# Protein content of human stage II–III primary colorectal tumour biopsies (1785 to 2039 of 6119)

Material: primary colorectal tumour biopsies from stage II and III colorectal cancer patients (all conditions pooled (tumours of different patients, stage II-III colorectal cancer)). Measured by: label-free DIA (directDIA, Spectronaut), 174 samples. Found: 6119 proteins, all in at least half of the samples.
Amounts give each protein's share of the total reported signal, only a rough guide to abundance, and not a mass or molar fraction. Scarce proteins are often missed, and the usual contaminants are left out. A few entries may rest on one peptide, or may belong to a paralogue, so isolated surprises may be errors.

gene,accession,protein,abundance (%),detected in
ZYX,Q15942,Zyxin,0.012,173/174
QSOX1,O00391,Sulfhydryl oxidase 1,0.012,165/174
SSH3,Q8TE77,Protein phosphatase Slingshot homolog 3,0.012,167/174
NT5DC2,Q9H857,5'-nucleotidase domain-containing protein 2,0.012,161/174
B4GALT1,P15291,"Beta-1,4-galactosyltransferase 1",0.012,173/174
GIPC1,O14908,PDZ domain-containing protein GIPC1,0.012,174/174
GPA33,Q99795,Cell surface A33 antigen,0.012,172/174
SUGT1,Q9Y2Z0,Protein SGT1 homolog,0.012,174/174
LRCH1,Q9Y2L9,Leucine-rich repeat and calponin homology domain-containing protein 1,0.012,170/174
GNL3,Q9BVP2,Guanine nucleotide-binding protein-like 3,0.012,174/174
UQCC1,Q9NVA1,Ubiquinol-cytochrome c reductase complex assembly factor 1,0.012,162/174
TUBG1,P23258,Tubulin gamma-1 chain,0.012,164/174
ALG5,Q9Y673,Dolichyl-phosphate beta-glucosyltransferase,0.012,173/174
L1RE1,Q9UN81,LINE-1 retrotransposable element ORF1 protein,0.012,131/174
MYO1E,Q12965,Unconventional myosin-Ie,0.012,173/174
RFC1,P35251,Replication factor C subunit 1,0.012,169/174
ATXN3,P54252,Ataxin-3,0.012,150/174
RAPGEF6,Q8TEU7,Rap guanine nucleotide exchange factor 6,0.012,103/174
DNAJA3,Q96EY1,"DnaJ homolog subfamily A member 3, mitochondrial",0.012,172/174
BYSL,Q13895,Bystin,0.012,165/174
TMC5,Q6UXY8,Transmembrane channel-like protein 5,0.012,155/174
LRRC40,Q9H9A6,Leucine-rich repeat-containing protein 40,0.012,168/174
SPATA21,Q7Z572,Spermatogenesis-associated protein 21,0.012,112/174
APOA4,P06727,Apolipoprotein A-IV,0.012,174/174
FIS1,Q9Y3D6,Mitochondrial fission 1 protein,0.012,174/174
C4B,P0C0L5,Complement C4-B,0.012,158/174
CNP,P09543,"2',3'-cyclic-nucleotide 3'-phosphodiesterase",0.012,174/174
HCFC1,P51610,Host cell factor 1,0.012,174/174
GEMIN4,P57678,Gem-associated protein 4,0.012,163/174
HTATIP2,Q9BUP3,Protein HTATIP2,0.012,172/174
USP9Y,O00507,Ubiquitin carboxyl-terminal hydrolase 9Y,0.012,173/174
CKAP5,Q14008,Cytoskeleton-associated protein 5,0.012,174/174
TSPAN8,P19075,Tetraspanin-8,0.012,170/174
LUC7L3,O95232,Luc7-like protein 3,0.012,172/174
NUP210,Q8TEM1,Nuclear pore membrane glycoprotein 210,0.012,174/174
ATP13A1,Q9HD20,Endoplasmic reticulum transmembrane helix translocase,0.012,174/174
PPM1G,O15355,Protein phosphatase 1G,0.012,174/174
PDS5A,Q29RF7,Sister chromatid cohesion protein PDS5 homolog A,0.012,172/174
CAV1,Q03135,Caveolin-1,0.012,160/174
PGK2,P07205,Phosphoglycerate kinase 2,0.012,174/174
UQCRB,P14927,Cytochrome b-c1 complex subunit 7,0.012,170/174
GUCY1B1,Q02153,Guanylate cyclase soluble subunit beta-1,0.012,135/174
ISG20L2,Q9H9L3,Interferon-stimulated 20 kDa exonuclease-like 2,0.012,154/174
RBM12,Q9NTZ6,RNA-binding protein 12,0.012,173/174
GCLC,P48506,Glutamate--cysteine ligase catalytic subunit,0.012,172/174
SRPRA,P08240,Signal recognition particle receptor subunit alpha,0.012,174/174
CLPTM1,O96005,Putative lipid scramblase CLPTM1,0.012,172/174
MANF,P55145,Mesencephalic astrocyte-derived neurotrophic factor,0.012,170/174
SLC25A12,O75746,"Electrogenic aspartate/glutamate antiporter SLC25A12, mitochondrial",0.012,172/174
EIF4E,P06730,Eukaryotic translation initiation factor 4E,0.012,170/174
STRN3,Q13033,Striatin-3,0.012,167/174
PSAT1,Q9Y617,Phosphoserine aminotransferase,0.012,174/174
STXBP3,O00186,Syntaxin-binding protein 3,0.012,173/174
LNPK,Q9C0E8,Endoplasmic reticulum junction formation protein lunapark,0.012,157/174
BAG2,O95816,BAG family molecular chaperone regulator 2,0.012,154/174
PNN,Q9H307,Pinin,0.012,174/174
ASB6,Q9NWX5,Ankyrin repeat and SOCS box protein 6,0.012,147/174
ATP6V1E1,P36543,V-type proton ATPase subunit E 1,0.012,173/174
DNASE2,O00115,Deoxyribonuclease-2-alpha,0.012,144/174
MAGED1,Q9Y5V3,Melanoma-associated antigen D1,0.012,140/174
PTPRC,P08575,Receptor-type tyrosine-protein phosphatase C,0.012,174/174
VPS53,Q5VIR6,Vacuolar protein sorting-associated protein 53 homolog,0.012,171/174
WDR43,Q15061,WD repeat-containing protein 43,0.012,173/174
SNRPF,P62306,Small nuclear ribonucleoprotein F,0.012,165/174
CHDH,Q8NE62,"Choline dehydrogenase, mitochondrial",0.012,169/174
TNKS1BP1,Q9C0C2,182 kDa tankyrase-1-binding protein,0.012,174/174
LNPEP,Q9UIQ6,Leucyl-cystinyl aminopeptidase,0.012,174/174
RPS21,P63220,Small ribosomal subunit protein eS21,0.012,174/174
GNL1,P36915,Guanine nucleotide-binding protein-like 1,0.012,171/174
DPP4,P27487,Dipeptidyl peptidase 4,0.012,172/174
COPS4,Q9BT78,COP9 signalosome complex subunit 4,0.012,174/174
CNPY2,Q9Y2B0,Protein canopy homolog 2,0.012,172/174
CTSS,P25774,Cathepsin S,0.012,174/174
BAG6,P46379,Large proline-rich protein BAG6,0.012,174/174
MGLL,Q99685,Monoglyceride lipase,0.012,174/174
IGFALS,P35858,Insulin-like growth factor-binding protein complex acid labile subunit,0.012,154/174
PARVA,Q9NVD7,Alpha-parvin,0.012,174/174
MRPS2,Q9Y399,Small ribosomal subunit protein uS2m,0.012,161/174
SERPINA4,P29622,Kallistatin,0.012,165/174
MAP7,Q14244,Ensconsin,0.012,163/174
GLS,O94925,"Glutaminase kidney isoform, mitochondrial",0.012,174/174
PRRC1,Q96M27,Protein PRRC1,0.012,174/174
DDX27,Q96GQ7,Probable ATP-dependent RNA helicase DDX27,0.012,173/174
MYADM,Q96S97,Myeloid-associated differentiation marker,0.012,159/174
PAK2,Q13177,Serine/threonine-protein kinase PAK 2,0.012,174/174
WDR26,Q9H7D7,WD repeat-containing protein 26,0.012,164/174
HLA-B,P01889,"HLA class I histocompatibility antigen, B alpha chain",0.012,170/174
ARFIP1,P53367,Arfaptin-1,0.012,171/174
RO60,P10155,RNA-binding protein RO60,0.012,174/174
FAM114A2,Q9NRY5,Protein FAM114A2,0.012,169/174
MRPL37,Q9BZE1,Large ribosomal subunit protein mL37,0.012,173/174
NIF3L1,Q9GZT8,NIF3-like protein 1,0.012,172/174
CST3,P01034,Cystatin-C,0.012,167/174
LARS2,Q15031,"Leucine--tRNA ligase, mitochondrial",0.012,169/174
TOMM22,Q9NS69,Mitochondrial import receptor subunit TOM22 homolog,0.012,174/174
ADAM10,O14672,Disintegrin and metalloproteinase domain-containing protein 10,0.012,173/174
LEMD2,Q8NC56,LEM domain-containing protein 2,0.012,167/174
TTC38,Q5R3I4,Tetratricopeptide repeat protein 38,0.012,173/174
STT3B,Q8TCJ2,Dolichyl-diphosphooligosaccharide--protein glycosyltransferase subunit STT3B,0.012,172/174
SI,P14410,"Sucrase-isomaltase, intestinal",0.012,167/174
SNRNP27,Q8WVK2,U4/U6.U5 small nuclear ribonucleoprotein 27 kDa protein,0.012,171/174
NUP58,Q9BVL2,Nucleoporin p58/p45,0.012,168/174
FBLN5,Q9UBX5,Fibulin-5,0.012,164/174
PAK1IP1,Q9NWT1,p21-activated protein kinase-interacting protein 1,0.012,165/174
LAS1L,Q9Y4W2,Ribosomal biogenesis protein LAS1L,0.012,168/174
VKORC1,Q9BQB6,Vitamin K epoxide reductase complex subunit 1,0.012,143/174
CCAR1,Q8IX12,Cell division cycle and apoptosis regulator protein 1,0.012,171/174
PRP4K,Q13523,Serine/threonine-protein kinase PRP4 homolog,0.012,174/174
NAIP,Q13075,Baculoviral IAP repeat-containing protein 1,0.012,135/174
PTRH2,Q9Y3E5,"Peptidyl-tRNA hydrolase 2, mitochondrial",0.012,172/174
TMX4,Q9H1E5,Thioredoxin-related transmembrane protein 4,0.012,164/174
SCAMP3,O14828,Secretory carrier-associated membrane protein 3,0.012,165/174
TOMM6,Q96B49,Mitochondrial import receptor subunit TOM6 homolog,0.012,123/174
BCL2L13,Q9BXK5,Bcl-2-like protein 13,0.012,166/174
TAPBP,O15533,Tapasin,0.012,169/174
DNAJC13,O75165,DnaJ homolog subfamily C member 13,0.012,174/174
TRUB1,Q8WWH5,Pseudouridylate synthase TRUB1,0.012,165/174
MACROD1,Q9BQ69,ADP-ribose glycohydrolase MACROD1,0.012,170/174
MOCS2,O96007,Molybdopterin synthase catalytic subunit,0.012,153/174
PPP4R3B,Q5MIZ7,Serine/threonine-protein phosphatase 4 regulatory subunit 3B,0.012,150/174
DAPK3,O43293,Death-associated protein kinase 3,0.012,169/174
HINT1,P49773,Adenosine 5'-monophosphoramidase HINT1,0.012,174/174
LARP7,Q4G0J3,La-related protein 7,0.012,173/174
DDX19A,Q9NUU7,ATP-dependent RNA helicase DDX19A,0.012,174/174
SDCBP,O00560,Syntenin-1,0.012,174/174
RPL23,P62829,Large ribosomal subunit protein uL14,0.012,174/174
GPX3,P22352,Glutathione peroxidase 3,0.012,163/174
CSNK2A1,P68400,Casein kinase II subunit alpha,0.012,172/174
SEC61G,P60059,Protein transport protein Sec61 subunit gamma,0.012,172/174
PSMF1,Q92530,Proteasome inhibitor PI31 subunit,0.012,162/174
HBE1,P02100,Hemoglobin subunit epsilon,0.011,172/174
CMBL,Q96DG6,Carboxymethylenebutenolidase homolog,0.011,172/174
TMEM214,Q6NUQ4,Transmembrane protein 214,0.011,173/174
UBR4,Q5T4S7,E3 ubiquitin-protein ligase UBR4,0.011,174/174
RRP9,O43818,U3 small nucleolar RNA-interacting protein 2,0.011,161/174
U2AF1,Q01081,Splicing factor U2AF 35 kDa subunit,0.011,173/174
ITGAV,P06756,Integrin alpha-V,0.011,174/174
IGF2R,P11717,Cation-independent mannose-6-phosphate receptor,0.011,173/174
AP1M1,Q9BXS5,AP-1 complex subunit mu-1,0.011,172/174
LAMTOR4,Q0VGL1,Ragulator complex protein LAMTOR4,0.011,166/174
TSN,Q15631,Translin,0.011,170/174
TKFC,Q3LXA3,Triokinase/FMN cyclase,0.011,174/174
ADISSP,Q9GZN8,Adipose-secreted signaling protein,0.011,172/174
USH1C,Q9Y6N9,Harmonin,0.011,170/174
SRRM1,Q8IYB3,Serine/arginine repetitive matrix protein 1,0.011,173/174
OAT,P04181,"Ornithine aminotransferase, mitochondrial",0.011,173/174
CMC1,Q7Z7K0,COX assembly mitochondrial protein homolog,0.011,150/174
PPIAL4C,A0A0B4J2A2,Peptidyl-prolyl cis-trans isomerase A-like 4C,0.011,154/174
AVL9,Q8NBF6,Late secretory pathway protein AVL9 homolog,0.011,173/174
TRMT112,Q9UI30,Multifunctional methyltransferase subunit TRM112-like protein,0.011,165/174
UFD1,Q92890,Ubiquitin recognition factor in ER-associated degradation protein 1,0.011,171/174
KPNA6,O60684,Importin subunit alpha-7,0.011,171/174
EEA1,Q15075,Early endosome antigen 1,0.011,171/174
HACD3,Q9P035,Very-long-chain (3R)-3-hydroxyacyl-CoA dehydratase 3,0.011,174/174
TBL3,Q12788,Transducin beta-like protein 3,0.011,173/174
FUNDC2,Q9BWH2,FUN14 domain-containing protein 2,0.011,152/174
HMGCS1,Q01581,"Hydroxymethylglutaryl-CoA synthase, cytoplasmic",0.011,174/174
LSM2,Q9Y333,U6 snRNA-associated Sm-like protein LSm2,0.011,173/174
HBG1,P69891,Hemoglobin subunit gamma-1,0.011,167/174
STEAP3,Q658P3,Metalloreductase STEAP3,0.011,149/174
PSMB4,P28070,Proteasome subunit beta type-4,0.011,174/174
IPO4,Q8TEX9,Importin-4,0.011,173/174
YTHDC1,Q96MU7,YTH domain-containing protein 1,0.011,174/174
MFAP4,P55083,Microfibril-associated glycoprotein 4,0.011,168/174
PRRC2C,Q9Y520,Protein PRRC2C,0.011,169/174
KPNA2,P52292,Importin subunit alpha-1,0.011,174/174
DDX47,Q9H0S4,Probable ATP-dependent RNA helicase DDX47,0.011,173/174
TMX3,Q96JJ7,Protein disulfide-isomerase TMX3,0.011,174/174
AGPAT3,Q9NRZ7,1-acyl-sn-glycerol-3-phosphate acyltransferase gamma,0.011,169/174
BOLA2,Q9H3K6,BolA-like protein 2,0.011,167/174
ABCB10,Q9NRK6,"ATP-binding cassette sub-family B member 10, mitochondrial",0.011,163/174
RCN2,Q14257,Reticulocalbin-2,0.011,157/174
DENR,O43583,Density-regulated protein,0.011,173/174
HEATR1,Q9H583,HEAT repeat-containing protein 1,0.011,174/174
DIS3L2,Q8IYB7,DIS3-like exonuclease 2,0.011,164/174
YBX3,P16989,Y-box-binding protein 3,0.011,164/174
YAE1,Q9NRH1,Protein YAE1 homolog,0.011,110/174
DAD1,P61803,Dolichyl-diphosphooligosaccharide--protein glycosyltransferase subunit DAD1,0.011,120/174
MRPS28,Q9Y2Q9,Small ribosomal subunit protein bS1m,0.011,171/174
ACP2,P11117,Lysosomal acid phosphatase,0.011,171/174
SNRPGP15/SNRPG,A8MWD9,Putative small nuclear ribonucleoprotein G-like protein 15,0.011,162/174
VWA8,A3KMH1,von Willebrand factor A domain-containing protein 8,0.011,174/174
PDZK1,Q5T2W1,Na(+)/H(+) exchange regulatory cofactor NHE-RF3,0.011,108/174
TAP2,Q03519,Antigen peptide transporter 2,0.011,174/174
PCNP,Q8WW12,PEST proteolytic signal-containing nuclear protein,0.011,165/174
BPNT1,O95861,"3'(2'),5'-bisphosphate nucleotidase 1",0.011,173/174
PPP4C,P60510,Serine/threonine-protein phosphatase 4 catalytic subunit,0.011,167/174
STT3A,P46977,Dolichyl-diphosphooligosaccharide--protein glycosyltransferase subunit STT3A,0.011,165/174
MCU,Q8NE86,"Calcium uniporter protein, mitochondrial",0.011,174/174
MRE11,P49959,Double-strand break repair protein MRE11,0.011,172/174
HSD17B11,Q8NBQ5,Estradiol 17-beta-dehydrogenase 11,0.011,174/174
ELOVL5,Q9NYP7,Very long chain fatty acid elongase 5,0.011,165/174
TOP1,P11387,DNA topoisomerase 1,0.011,174/174
MEMO1,Q9Y316,Protein MEMO1,0.011,172/174
SAP30BP,Q9UHR5,SAP30-binding protein,0.011,173/174
USP11,P51784,Ubiquitin carboxyl-terminal hydrolase 11,0.011,163/174
PRPSAP1,Q14558,Phosphoribosyl pyrophosphate synthase-associated protein 1,0.011,172/174
ATP6V1H,Q9UI12,V-type proton ATPase subunit H,0.011,173/174
TCIRG1,Q13488,V-type proton ATPase 116 kDa subunit a 3,0.011,165/174
VCAN,P13611,Versican core protein,0.011,165/174
RHOT2,Q8IXI1,Mitochondrial Rho GTPase 2,0.011,171/174
FERMT2,Q96AC1,Fermitin family homolog 2,0.011,174/174
ISCU,Q9H1K1,Iron-sulfur cluster assembly enzyme ISCU,0.011,152/174
DCTN6,O00399,Dynactin subunit 6,0.011,110/174
CHMP5,Q9NZZ3,Charged multivesicular body protein 5,0.011,171/174
PROS1,P07225,Vitamin K-dependent protein S,0.011,150/174
TAS2R45/TAS2R30,P59539,Taste receptor type 2 member 45,0.011,136/174
PWP2,Q15269,Periodic tryptophan protein 2 homolog,0.011,172/174
AP2A2,O94973,AP-2 complex subunit alpha-2,0.011,173/174
PYCR2,Q96C36,Pyrroline-5-carboxylate reductase 2,0.011,174/174
VWF,P04275,von Willebrand factor,0.011,174/174
FAHD1,Q6P587,"Oxaloacetate tautomerase FAHD1, mitochondrial",0.011,174/174
GALE,Q14376,UDP-glucose 4-epimerase,0.011,174/174
VWA5A,O00534,von Willebrand factor A domain-containing protein 5A,0.011,172/174
NUP62,P37198,Nuclear pore glycoprotein p62,0.011,174/174
CTBP2,P56545,C-terminal-binding protein 2,0.011,169/174
DRG2,P55039,Developmentally-regulated GTP-binding protein 2,0.011,172/174
HRAS,P01112,GTPase HRas,0.011,155/174
CARHSP1,Q9Y2V2,Calcium-regulated heat-stable protein 1,0.011,167/174
GK,P32189,Glycerol kinase,0.011,173/174
PDCD11,Q14690,Protein RRP5 homolog,0.011,174/174
MRPL1,Q9BYD6,Large ribosomal subunit protein uL1m,0.011,174/174
PPCS,Q9HAB8,Phosphopantothenate--cysteine ligase,0.011,169/174
AGPAT5,Q9NUQ2,1-acyl-sn-glycerol-3-phosphate acyltransferase epsilon,0.011,170/174
CEACAM6,P40199,Cell adhesion molecule CEACAM6,0.011,161/174
PURA,Q00577,Transcriptional activator protein Pur-alpha,0.011,172/174
CUL3,Q13618,Cullin-3,0.011,174/174
THOP1,P52888,Thimet oligopeptidase,0.011,173/174
RETSAT,Q6NUM9,"All-trans-retinol 13,14-reductase",0.011,168/174
CD55,P08174,Complement decay-accelerating factor,0.011,157/174
MAN1A1,P33908,"Mannosyl-oligosaccharide 1,2-alpha-mannosidase IA",0.011,164/174
TBC1D5,Q92609,TBC1 domain family member 5,0.011,172/174
RIN1,Q13671,Ras and Rab interactor 1,0.011,159/174
ATP6V1A,P38606,V-type proton ATPase catalytic subunit A,0.011,174/174
FDX1,P10109,"Adrenodoxin, mitochondrial",0.011,148/174
GC,P02774,Vitamin D-binding protein,0.011,174/174
EXOSC7,Q15024,Exosome complex component RRP42,0.011,171/174
HNRNPUL2,Q1KMD3,Heterogeneous nuclear ribonucleoprotein U-like protein 2,0.011,174/174
SMARCC1,Q92922,SWI/SNF complex subunit SMARCC1,0.011,174/174
ARHGEF16,Q5VV41,Rho guanine nucleotide exchange factor 16,0.011,174/174
SMAD1/SMAD5,Q15797,Mothers against decapentaplegic homolog 1,0.011,155/174
MAOA,P21397,Amine oxidase [flavin-containing] A,0.011,172/174
PTPRA,P18433,Receptor-type tyrosine-protein phosphatase alpha,0.011,159/174
ARSL,P51690,Arylsulfatase L,0.011,163/174
SUCLG1,P53597,"Succinate--CoA ligase [ADP/GDP-forming] subunit alpha, mitochondrial",0.011,174/174
SGSH,P51688,N-sulphoglucosamine sulphohydrolase,0.011,157/174
POFUT2,Q9Y2G5,GDP-fucose protein O-fucosyltransferase 2,0.011,147/174
DARS2,Q6PI48,"Aspartate--tRNA ligase, mitochondrial",0.011,174/174
DHX8,Q14562,ATP-dependent RNA helicase DHX8,0.011,169/174
MRPL49,Q13405,Large ribosomal subunit protein mL49,0.011,173/174
CRK,P46108,Adapter molecule crk,0.011,174/174
JMJD6,Q6NYC1,Bifunctional arginine demethylase and lysyl-hydroxylase JMJD6,0.011,174/174
ME1,P48163,NADP-dependent malic enzyme,0.011,173/174
ZC3H15,Q8WU90,Zinc finger CCCH domain-containing protein 15,0.011,172/174
PARVB,Q9HBI1,Beta-parvin,0.011,171/174